Homo sapiens Tissue factor pathway inhibitor 2 (TFPI2)

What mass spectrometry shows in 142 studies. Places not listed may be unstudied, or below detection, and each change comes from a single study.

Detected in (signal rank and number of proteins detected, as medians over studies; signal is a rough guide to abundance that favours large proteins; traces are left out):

retinal pigment epithelium [#26 of 7100 (1 study)]
3D bone model [#79 of 3300 (1 study)]
cardiac endothelial cells [#200 of 8400 (1 study)]
lens capsule [#64 of 680 (2 studies, 58 to 69)]
liver endothelial cells [#240 of 8400 (1 study)]
chorionic villus [#80 of 680 (1 study)]
blood outgrowth endothelial cells [#300 of 8300 (1 study)]
DKFZ-BT66 cells [#300 of 5700 (1 study)]
anterior lens capsule [#300 of 5500 (1 study)]
kidney endothelial cells [#390 of 8500 (1 study)]
aortic endothelial cells [#420 of 8600 (1 study)]
lung endothelial cells [#440 of 8500 (1 study)]
aortic smooth muscle cells [#470 of 5300 (1 study)]
OVCAR-8 cells [#590 of 6600 (1 study)]
renal proximal tubular epithelial cells [#670 of 7500 (1 study)]
differentiated SH-SY5Y cells [#280 of 1300 (1 study)]
HCA2 fibroblasts [#370 of 2000 (1 study)]
renal proximal tubular epithelial cells (Homo sapiens with BK polyomavirus) [#730 of 7500 (1 study)]
iPSC-derived retinal pigment epithelium [#790 of 7600 (1 study)]
HUVEC [#950 of 7500 (2 studies, 460 to 1400)]
chorionic villi [#440 of 1100 (2 studies, 270 to 600)]
U-87 MG cells [#1200 of 7900 (2 studies, 590 to 1800)]
skin fibroblasts [#820 of 3800 (3 studies, 580 to 920)]
endothelial colony forming cells [#1300 of 8300 (1 study)]
placental villi [#810 of 3200 (1 study)]
DKFZ-BT40 cells [#1100 of 5600 (1 study)]
brain endothelial cells [#1500 of 8500 (1 study)]
placental villi (Homo sapiens with Zika virus) [#920 of 3200 (1 study)]
MRC-5 cells [#580 of 1300 (1 study)]
dental pulp stem cells [#1200 of 4400 (1 study)]
placenta barrier model [#1600 of 7000 (1 study)]
bronchial epithelial cells [#1200 of 3700 (1 study)]
placenta [#780 of 1600 (3 studies, 660 to 1000)]
A549-hACE2 cells [#1600 of 6700 (1 study)]
A549-hACE2 cells (Homo sapiens with Severe acute respiratory syndrome coronavirus 2) [#1600 of 6700 (1 study)]
A549-ACE2 cells (Homo sapiens with Severe acute respiratory syndrome coronavirus 2) [#1500 of 5700 (1 study)]
bone marrow leukemic blasts [#960 of 2200 (1 study)]
HBEC3-KT cells [#1500 of 4600 (1 study)]
SK-N-SH cells (Homo sapiens with Severe acute respiratory syndrome coronavirus 2) [#1500 of 4600 (1 study)]
internal thoracic artery endothelial cells [#1200 of 3000 (1 study)]
SK-OV-3 cells [#1200 of 2800 (2 studies, 580 to 1900)]
umbilical vein endothelial cells [#1500 of 4200 (2 studies, 1100 to 1900)]
A549-ACE2 cells (Homo sapiens with Severe acute respiratory syndrome-related coronavirus) [#1800 of 5700 (1 study)]
A549 cells (Homo sapiens with Severe acute respiratory syndrome coronavirus 2) [#1800 of 6000 (2 studies, 1300 to 2300)]
NCI-H2030 cells [#1800 of 5600 (2 studies, 540 to 3000)]
hepatic stellate cells [#2100 of 6400 (1 study)]
BT40 cells [#1800 of 4600 (1 study)]
myospheres [#1300 of 2500 (1 study)]
DAOY cells [#2300 of 7000 (1 study)]
myotubes [#1900 of 4800 (1 study)]
HK-2 cells (Homo sapiens with Severe acute respiratory syndrome coronavirus 2) [#1900 of 4300 (1 study)]
THP-1 macrophages [#2000 of 4800 (3 studies, 450 to 4500)]
H1792 cells [#1700 of 2900 (1 study)]
A549-ACE2 cells [#2400 of 5700 (1 study)]
CFPAC-1 cells [#1500 of 2300 (1 study)]
endothelial cells [#2100 of 4300 (1 study)]
NCI-H1568 cells [#2800 of 7200 (1 study)]
A549 cells [#2700 of 6400 (11 studies, middle half 2500 to 3400)]
PL45 cells [#1700 of 2500 (1 study)]
bone marrow mesenchymal stem cells [#3000 of 7100 (1 study)]
CuFi-5 cells [#2200 of 3700 (1 study)]
HFFF2 cells (Homo sapiens with Human betaherpesvirus 5) [#3100 of 6800 (1 study)]
RPTEC/TERT1 cells [#2400 of 4000 (1 study)]
liver sinusoidal endothelial cells [#3200 of 6800 (1 study)]
aortic valve [#2400 of 3800 (1 study)]
A549 cells (Homo sapiens with Simian adenovirus Y25 with Severe acute respiratory syndrome coronavirus 2) [#3100 of 6400 (1 study)]
liver spheroids [#3300 of 5900 (1 study)]
A-498 cells [#3100 of 5300 (2 studies, 2300 to 4000)]
bronchial epithelial cells (Homo sapiens with Severe acute respiratory syndrome coronavirus 2) [#3100 of 5400 (1 study)]
K029A cells [#3400 of 6300 (1 study)]
lentoid bodies [#4300 of 8700 (1 study)]
cholangiocytes [#4000 of 7500 (1 study)]
HFFF-TERT fibroblasts (Homo sapiens with Human betaherpesvirus 5) [#3900 of 7000 (2 studies, 3500 to 4300)]
foreskin fibroblasts [#4000 of 7200 (1 study)]
urothelial cells [#4100 of 7500 (1 study)]
urothelial cells (Homo sapiens with BK polyomavirus) [#4100 of 7500 (1 study)]
A549 cells (Homo sapiens with Influenza A virus) [#3600 of 5600 (1 study)]
MDA-MB-231 cells [#4000 of 6300 (2 studies, 1800 to 6200)]
Panc 10.05 cells [#3700 of 5500 (1 study)]
bronchial epithelial cells (Homo sapiens with Severe acute respiratory syndrome-related coronavirus) [#3800 of 5400 (1 study)]
THP-1 macrophages (Homo sapiens with Vaccinia virus) [#4400 of 7200 (1 study)]
dermal fibroblasts [#4200 of 6400 (3 studies, 2200 to 4400)]
HFFF-TERT fibroblasts (Homo sapiens with human cytomegalovirus) [#4000 of 5800 (1 study)]
BT-549 cells [#4600 of 7500 (1 study)]
microglia [#4500 of 7200 (1 study)]
embryonic stem cells [#5200 of 8900 (1 study)]
SK-MEL-28 cells [#5900 of 11000 (1 study)]
fibroblasts (Homo sapiens with human cytomegalovirus) [#4600 of 6600 (1 study)]
osteosarcoma cells [#4800 of 7100 (1 study)]
osteoblasts [#4900 of 7100 (1 study)]
iPSC-derived macrophages [#5800 of 9100 (1 study)]
embryoid bodies [#6300 of 9000 (1 study)]

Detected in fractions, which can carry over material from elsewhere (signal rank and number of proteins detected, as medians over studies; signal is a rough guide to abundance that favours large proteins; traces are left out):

T24 cells, extracellular matrix [#5 of 880 (1 study)]
HS-5 cells, culture medium [#56 of 1900 (1 study)]
HPDE6-C7 cells, cell-derived extracellular matrix [#45 of 570 (1 study)]
iPSC-derived cardiac fibroblast matrix, decellularized extracellular matrix [#170 of 5700 (1 study)]
pancreatic stellate cells, culture medium [#140 of 2100 (1 study)]
hTERT-RPE1 cells, culture medium [#81 of 540 (1 study)]
RPE-1 cells, cell-derived extracellular matrix [#150 of 1200 (1 study)]
brain microvascular endothelial cells, extracellular vesicles (Homo sapiens with Escherichia coli) [#200 of 1200 (1 study)]
amniotic mesenchymal stem cells, culture medium [#230 of 970 (1 study)]
keratinocytes, integrin adhesion complexes [#290 of 1500 (1 study)]
3D bone model, culture medium [#450 of 2300 (1 study)]
lung cancer cell lines, culture medium [#610 of 4100 (1 study)]
brain microvascular endothelial cells, extracellular vesicles [#420 of 1500 (1 study)]
engineered vascular tissue, soluble extract [#1100 of 8100 (1 study)]
cancer-associated fibroblasts, culture medium [#860 of 4100 (1 study)]
engineered vascular tissue, ECM-enriched extract (guanidine) [#1200 of 7800 (1 study)]
ASC52telo cells, extracellular vesicles [#1000 of 3700 (1 study)]
SH-SY5Y cells, plasma membrane [#1400 of 4600 (1 study)]
NBL-S cells, plasma membrane [#1400 of 4800 (1 study)]
fibroblasts, organelles (Homo sapiens with Murine respirovirus) [#1900 of 6700 (1 study)]

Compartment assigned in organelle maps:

endoplasmic reticulum (UniProt gives secreted) [A549 cells]
mitochondrion (UniProt gives secreted) [NCI-H2009 cells]

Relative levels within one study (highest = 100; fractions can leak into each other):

thyroid cancer cells 100, central nervous system cancer cell lines 9, pleura cancer cell lines 8, urinary tract cancer cells 8, down to upper aerodigestive tract cancer cell lines 1
CAL-51 cells 100, BT-20 cells 30, SUM149PT cells 29, MDA-MB-157 cells 19, down to T47D cells 6
foreskin fibroblasts 100, embryoid bodies 20, embryonic stem cells 17
foreskin fibroblasts 100, embryoid bodies 19, embryonic stem cells 19
cancer-associated fibroblasts culture medium 100, lung cancer cell lines culture medium 82, colorectal cancer cell lines culture medium 67, pancreatic cancer cell lines culture medium 49

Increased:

human A375 melanoma cells | riboflavin-deficient vs 1 µM riboflavin medium, 144 h | 2.2-fold (n=5)
human A549 lung adenocarcinoma cells | bleomycin (60 ug/mL, 72 h) vs DMSO control | 1.9-fold (n=5)
human stem cell-derived lung alveolar type II epithelial cells | nsp15 H235A EndoU mutant vs wild-type SARS-CoV-2 (72 h) | 2.6-fold (n=3)
human stem cell-derived lung alveolar type II epithelial cells | nsp15 K290A EndoU mutant vs wild-type SARS-CoV-2 (72 h) | 2.6-fold (n=3)
human Calu-3 lung adenocarcinoma cells | alpha variant SARS-CoV-2 (3 days) vs not infected | 1.6-fold (n=3)
human Calu-3 lung adenocarcinoma cells | ancestral SARS-CoV-2 (7 days) vs UV-inactivated ancestral virus | 1.7-fold (n=3)
human Calu-3 lung adenocarcinoma cells | ancestral SARS-CoV-2 (7 days) vs not infected | 3-fold (n=3)
human Calu-3 lung adenocarcinoma cells | alpha variant SARS-CoV-2 (7 days) vs not infected | 2.9-fold (n=3)
primary human intrahepatic cholangiocytes grown in culture | 1 µM Compound X (18 h) vs DMSO vehicle | 1.8-fold (n=3)
primary human intrahepatic cholangiocytes grown in culture | 3 µM Compound X (18 h) vs DMSO vehicle | 2.2-fold (n=3)
primary human coronary artery endothelial cells cultured for 7 days | 1% O2 vs 20% O2 for 7 days | 2.4-fold (n=5)
conditioned basal media from primary human coronary artery smooth muscle cells | wild-type anastellin (30 µM, 24 h) vs untreated | 3.6-fold (n=3)
conditioned basal media from primary human coronary artery smooth muscle cells | L37AY40A mutant anastellin (30 µM, 24 h) vs untreated | 3.3-fold (n=3)
human EW-1 Ewing sarcoma cells with doxycycline-inducible EWSR1-FLI1 shRNA | doxycycline-induced EWSR1-FLI1 knockdown vs untreated | 270-fold (n=3)
subcellular fractions of human fibroblast cells | Sendai virus infection vs uninfected | 2.4-fold (n=3)
human fibroblast cells | Sendai virus (8 h) vs uninfected | 1.7-fold (n=2)
human gingival fibroblasts cultured in vitro | HSV-1 infection 36 h vs 0 h | 26-fold (n=3)
human gingival fibroblasts cultured in vitro | HSV-1 infection 48 h vs 0 h | 27-fold (n=3)
human gingival fibroblasts cultured in vitro | HSV-1 infection 72 h vs 0 h | 26-fold (n=3)
human HCC827 lung adenocarcinoma cells | gefitinib-resistant HCC827/GR vs parental HCC827 | 180-fold (n=3)
human HepG2 cells | simvastatin (25 µM, 48 h) vs vehicle control | 8.3-fold (n=3, technical repeats)
human K562 chronic myeloid leukemia cells and their imatinib-resistant derivative ImR | imatinib-resistant ImR vs parental K562, both drug-free | 6.2-fold (n=4)
cultured human lung microvascular endothelial cells | TNF (24 h) vs untreated | 9.4-fold (n=3)
human LX-2 hepatic stellate cell line lysates | TGF-β1 vs untreated | 1.8-fold (n=6)
human NCI-H2030 lung cancer cells | CDS2 knockout vs control sgRNA | 2.3-fold (n=4)
human epithelial ovarian cancer cells | re-adherent cells vs spheroids | 1.3-fold (n=3)
human OVCAR8 ovarian cancer cells | LDN-57444 (10 µM, 48 h) vs DMSO control | 1.8-fold (n=4)
in vitro differentiated human SGBS adipocytes | 10 µM TBBPA vs DMSO (8 days) | 3.6-fold (n=4)
in vitro differentiated human SGBS adipocytes | 10 µM TCBPA vs DMSO (8 days) | 2-fold (n=4)
retinoic acid-differentiated human SH-SY5Y neuroblastoma cells | BCH-HSP-C01 vs DMSO vehicle, in AP4B1 knockout cells | 1.6-fold (n=6)
human SH-SY5Y neuroblastoma cells | retinoic acid in 10% FBS for 6 days vs undifferentiated | 4.2-fold (n=3)
human SH-SY5Y neuroblastoma cells | retinoic acid then retinoic acid plus TPA in 10% FBS for 6 days vs undifferentiated | 210-fold (n=3)
human SH-SY5Y neuroblastoma cells | retinoic acid then retinoic acid plus TPA in 3% FBS for 6 days vs undifferentiated | 140-fold (n=3)
human SK-MEL-2 melanoma cells | CDS2 knockout vs control sgRNA | 1.6-fold (n=4)

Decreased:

human A1847 ovarian cancer cells | thalidomide-degrader-resistant vs parental | 2-fold (n=4)
human A549 lung adenocarcinoma cells pre-treated with interferon alpha | RTCB knockout vs non-targeting control, both pre-treated with interferon alpha | 1.9-fold (n=4)
human A549 lung epithelial cells | A. baumannii outer membrane vesicles (100 μg/ml, 3 h) vs PBS | 4.4-fold (n=5)
human A549 lung adenocarcinoma cells | dexamethasone (1 µM, 48 h) vs untreated | 2.3-fold (n=4)
human A549-ACE2 cells | tubercidin vs DMSO, SARS-CoV-2 infected | 1.8-fold (n=4)
primary normal human bronchial epithelial cells (NHBE) grown in culture | DZNep vs vehicle, SARS-CoV-2 infected | 2.3-fold (n=6)
human Calu-3 cells | SARS-CoV-2 infection (24 h) vs mock | 1.8-fold (n=3)
human pluripotent stem cell-derived cardiac organoids | directed maturation protocol vs serum-free protocol | 1.8-fold (n=4)
human neural stem cells differentiated in culture for 14 days vs human neural stem cells in culture | 14 days of differentiation (PBS) vs undifferentiated | quantified only in undifferentiated (n=3)
human foreskin fibroblast line hFF | SBDS siRNA vs AllStars control siRNA, 2 days | 1.5-fold (n=3)
human foreskin fibroblast line hFF | SBDS siRNA vs AllStars control siRNA, 4 days | 1.8-fold (n=3)
human embryonic stem cell-derived skeletal muscle myotubes (GENEA016 line) differentiated in culture | follistatin vs untreated | 2.1-fold (n=3)
proliferative early-passage human IMR90 lung fibroblasts | serum starvation (0.01% FBS, 1 day) vs complete medium | quantified only in untreated (n=3)
human induced pluripotent stem cells 201B7 vs human dermal fibroblasts HDF1388 in culture | iPSC 201B7 vs parental dermal fibroblasts | 5-fold (n=3)
human KOLF2.1J iPSCs differentiated into neurons in culture | day 7 of neuronal differentiation vs undifferentiated iPSCs | 3.1-fold (n=5)
human KOLF2.1J iPSCs differentiated into neurons in culture | day 10 of neuronal differentiation vs undifferentiated iPSCs | quantified only in day 0 (n=5)
human KOLF2.1J iPSCs differentiated into neurons in culture | day 14 of neuronal differentiation vs undifferentiated iPSCs | quantified only in day 0 (n=5)
human KOLF2.1J iPSCs differentiated into neurons in culture | day 21 of neuronal differentiation vs undifferentiated iPSCs | quantified only in day 0 (n=5)
human KOLF2.1J iPSCs differentiated into neurons in culture | day 28 of neuronal differentiation vs undifferentiated iPSCs | quantified only in day 0 (n=5)
early-stage non-small cell lung cancer tumours | squamous cell carcinoma vs adenocarcinoma | 1.8-fold (n=32)
human LX2 hepatic stellate cells | A-83-01 vs no inhibitor, both with TGFb | 2.3-fold (n=3)
human MRC-5 lung fibroblast cells | baicalein vs control, both stimulated with TGF-β1 | 3.8-fold (n=3)
primary human myotubes differentiated in culture from skeletal muscle myoblasts in serum-free medium | IGF1 supplementation vs none, day 3 of differentiation | 2.8-fold (n=4)
primary human myotubes differentiated in culture from skeletal muscle myoblasts in serum-free medium | IGF1 supplementation vs none, day 5 of differentiation | 5.7-fold (n=4)
primary human myotubes differentiated in culture from skeletal muscle myoblasts in serum-free medium | IGF1 supplementation vs none, day 7 of differentiation | 5.7-fold (n=4)
primary human myotubes differentiated in culture from skeletal muscle myoblasts in serum-free medium | IGF1 supplementation vs none, day 9 of differentiation | 9.6-fold (n=4); this study has 3 more such comparisons
conditioned medium of human pancreatic stellate cells | SHP099 vs DMSO | 1.6-fold (n=3)
human induced pluripotent stem cell-derived retinal pigment epithelium monolayers | 12 h after enzymatic dissociation vs undissociated monolayer | 4-fold (n=3)
human induced pluripotent stem cell-derived retinal pigment epithelium monolayers | 48 h after enzymatic dissociation vs undissociated monolayer | 3.6-fold (n=3)
in vitro differentiated human SGBS adipocytes | 10 µM TBBPS vs DMSO (4 days) | quantified only in DMSO 4 days (n=4)
in vitro differentiated human SGBS adipocytes | 10 µM TCBPS vs DMSO (4 days) | quantified only in DMSO 4 days (n=4)

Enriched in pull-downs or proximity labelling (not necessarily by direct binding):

streptavidin pull-downs from human U87MG glioma cells | surface-biotinylated capture vs control capture, normoxia | 8.4-fold (n=3)
streptavidin pull-downs from human U87MG glioma cells | surface-biotinylated capture vs control capture, hypoxia | 7.1-fold (n=3)
streptavidin pull-downs from human U87MG glioma cells | endocytosed biotinylated capture vs control capture, normoxia | 6.6-fold (n=3)
streptavidin pull-downs from human U87MG glioma cells | endocytosed biotinylated capture vs control capture, hypoxia | 8.2-fold (n=3)

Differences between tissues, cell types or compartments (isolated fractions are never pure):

Homo sapiens culture medium | amniotic mesenchymal stem cell medium vs amniotic epithelial cell medium | quantified only in hAMSC medium (n=3)
Homo sapiens culture medium | CAF secretome vs colorectal cancer cell secretome | 1.4-fold higher (n=9)
Homo sapiens | foreskin fibroblasts vs H9 embryonic stem cells | 5.8-fold higher (n=3)
Homo sapiens | foreskin fibroblasts vs HS980 embryonic stem cells | 5.1-fold higher (n=3)

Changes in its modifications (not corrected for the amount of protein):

S168 phosphorylation (P48307): human 59M ovarian cancer cells | CT45 siRNA vs control siRNA, untreated | 1.5-fold lower (n=4)
S168 phosphorylation (P48307): human cardiac myocytes (HCM) in culture | 10% serum (10 min) vs untreated | 3.2-fold lower (n=4)
S168 phosphorylation (P48307): human foreskin fibroblast HFF-1 cells | monkeypox virus infection (12 h) vs mock | 2.3-fold higher (n=5)
S168 phosphorylation (P48307): human foreskin fibroblast HFF-1 cells | monkeypox virus infection (24 h) vs mock | 2.2-fold higher (n=5)
S168 phosphorylation (P48307): human ML-1 cells | 10% serum (10 min) vs untreated | 2.5-fold lower (n=4)